Title: Sus scrofa CAB39 (Calcium-binding protein 39)

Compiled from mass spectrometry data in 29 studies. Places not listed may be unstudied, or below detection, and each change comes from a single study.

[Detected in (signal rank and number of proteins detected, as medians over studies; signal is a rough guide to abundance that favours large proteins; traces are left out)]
- caudate nucleus: #800 of 5100 (1 study)
- stomach pylorus: #650 of 3000 (1 study)
- distal colon: #690 of 3200 (1 study)
- cerebral cortex: #850 of 4600 (1 study)
- cecum: #790 of 3500 (1 study)
- jejunum: #820 of 3500 (1 study)
- ileum: #850 of 3300 (1 study)
- anterior pituitary cells: #1200 of 6400 (1 study)
- kidney: #890 of 3300 (1 study)
- stomach fundus: #760 of 2400 (1 study)
- pancreatic ductal organoids: #1500 of 8300 (1 study)
- proximal colon: #1000 of 3500 (1 study)
- longissimus dorsi muscle: #1300 of 5100 (1 study)
- IPEC-J2 cells: #900 of 2000 (1 study)
- small intestine submucosa: #730 of 1300 (1 study)
- left atrium: #1500 of 5200 (1 study)
- right atrium: #1500 of 5200 (1 study)
- duodenum: #1200 of 3500 (1 study)
- skeletal muscle: #1200 of 3000 (1 study)
- pituitary gland: #1800 of 6400 (1 study)
- endometrium: #1600 of 5100 (1 study)
- lung: #1500 of 4200 (2 studies, 1500 to 1600)
- jejunum: #910 of 1300 (1 study)
- right ventricle: #1800 of 5000 (1 study)
- lung: #1800 of 4600 (1 study)
- lung lower lobe: #1500 of 3200 (1 study)
- IPEC-J2 cells (Sus scrofa with Salmonella enterica): #1200 of 2100 (1 study)
- lung upper lobe: #1400 of 2900 (1 study)
- heart: #1400 of 2400 (1 study)
- pancreas: #2400 of 6500 (2 studies, 1900 to 2900)
- left ventricle: #2100 of 5000 (1 study)
- heart left ventricle: #1900 of 3500 (1 study)
- artery: #1500 of 2100 (1 study)
- peripheral blood mononuclear cells: #1700 of 2800 (1 study)
- airway leukocytes: #1600 of 2400 (1 study)
- granulosa cells: #1900 of 3100 (1 study)
- liver: #2700 of 5600 (1 study)

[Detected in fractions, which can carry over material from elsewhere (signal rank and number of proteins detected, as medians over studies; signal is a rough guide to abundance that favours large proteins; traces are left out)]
- seminal plasma, extracellular vesicles: #370 of 1700 (3 studies, 360 to 380)

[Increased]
- backfat of Ningxiang barrow pigs | 240 days vs 60 days of age | 1.3-fold (n=3)
- backfat of Ningxiang barrow pigs | 360 days vs 60 days of age | 1.3-fold (n=3)
- longissimus dorsi muscle of large-body Lijiang pigs | 6 months vs 0 months old, large-body Lijiang pigs | 1.8-fold (n=3)
- longissimus dorsi muscle of small-body Lijiang pigs | 6 months vs 0 months old, small-body Lijiang pigs | 2.6-fold (n=3)